**Pleurotus ostreatus PLEOSDRAFT_166368, Beta-flanking protein**

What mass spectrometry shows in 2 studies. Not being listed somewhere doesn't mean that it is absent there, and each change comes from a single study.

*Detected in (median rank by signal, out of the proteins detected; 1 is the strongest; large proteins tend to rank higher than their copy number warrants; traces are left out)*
- cultured cells	#1300 of 3500 (2 studies, 770 to 1800)

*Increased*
- xylose only vs glucose only as carbon source, in Pleurotus ostreatus mycelium grown in submerged culture: 1.9-fold (n=2)
- 70% glucose/30% xylose vs glucose only as carbon source, in Pleurotus ostreatus mycelium grown in submerged culture: 1.6-fold (n=2)